# uvrY – Response regulator UvrY in Escherichia coli

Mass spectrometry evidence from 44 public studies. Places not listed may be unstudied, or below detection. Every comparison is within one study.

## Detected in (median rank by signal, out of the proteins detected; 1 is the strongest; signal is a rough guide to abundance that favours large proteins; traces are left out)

cultured cells  no. 1000 of 2100 (34 studies, middle half 810 to 1200)
cultured cells (Escherichia coli with Escherichia virus T7)  no. 1300 of 2700 (1 study)
biofilm  no. 1100 of 2100 (2 studies, 1000 to 1200)
cultured cells (Escherichia coli with Escherichia phage hildybeyeler)  no. 1300 of 2400 (1 study)

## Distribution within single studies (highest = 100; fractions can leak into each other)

fractions of cultured cells: membrane vesicles, gradient fraction 8 100, membrane vesicles 95, membrane vesicles, gradient fraction 11 91, membrane vesicles, gradient fraction 10 83, down to membrane vesicles, gradient fraction 4 52

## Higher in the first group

90 min outgrowth vs stationary phase (0 min) [Escherichia coli K-12 cells growing in LB]: 8.8-fold (n=2)
nitroxoline-resistant mutant M1 vs wild type [Escherichia coli ATCC 25922 grown to early stationary phase in Mueller-Hinton broth]: 1.9-fold (n=4)
5x rnpA49 amplification vs rnpA49 parent, both at 40 C [Escherichia coli K-12 MG1655 cultures]: 1.4-fold (n=2)
glucose plus casamino acids vs glucose only, wild type [Escherichia coli BW25113 cells grown in M9 minimal medium]: 1.7-fold (n=3)
glucose plus casamino acids vs glucose only, argR deletion [Escherichia coli BW25113 cells grown in M9 minimal medium]: 1.6-fold (n=3)
strain LY177 vs strain BW25113, both in glucose [Escherichia coli cells grown in M9 minimal medium]: 1.9-fold (n=3)
EPEC-1 infection (2 h) vs uninfected [human SNU-C5 colorectal cancer cells]: 21-fold (n=2)
EPEC-2 infection (2 h) vs uninfected [human SNU-C5 colorectal cancer cells]: 19-fold (n=2)
EPEC-1 TirAA infection (2 h) vs uninfected [human SNU-C5 colorectal cancer cells]: 29-fold (n=2)

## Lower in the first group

dnaKJ deletion vs wild type [Escherichia coli MG1655 cells grown in LB]: 2.5-fold (n=2)
editing-deficient IleRS vs wild-type IleRS, both with clpB deletion and valine added [Escherichia coli K-12 cells]: 1.7-fold (n=4)
editing-deficient IleRS vs wild-type IleRS, both with clpB deletion and norvaline added [Escherichia coli K-12 cells]: 1.6-fold (n=4)
valine added vs no addition, editing-deficient IleRS with clpB deletion [Escherichia coli K-12 cells]: 1.8-fold (n=4)
valine added vs no addition, editing-deficient IleRS [Escherichia coli K-12 cells]: 1.7-fold (n=4)
human serum vs RPMI medium, 2 h [Escherichia coli clinical strain B36 cells]: 1.9-fold (n=6)
human serum vs RPMI medium, 2 h [Escherichia coli clinical strain MS14384 cells]: 1.6-fold (n=6)
hfq deletion vs wild type [Escherichia coli K-12 MG1655 cells grown in Gutnick minimal medium and nitrogen-starved for 24 h]: 1.8-fold (n=3)
tolC ybjP double deletion vs wild type, stationary phase [Escherichia coli BW25113 cells grown in Mueller Hinton broth, stationary phase]: 2.3-fold (n=3)
Resc4 expression vs natural metC expression [soluble fraction of E. coli delta metC cells grown in minimal medium to stationary phase]: 2.1-fold (n=3)

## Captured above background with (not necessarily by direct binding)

probe A-PM-P2 50 µM vs DMSO [probe-labelled Escherichia coli K-12 cells, avidin pull-down]: 2.4-fold (n=4)

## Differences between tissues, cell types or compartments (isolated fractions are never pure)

Tris/SDS-soluble fraction vs Tris-soluble fraction [Escherichia coli K-12 MG1655 cells grown in LB to early stationary phase]: 2.3-fold higher (n=3)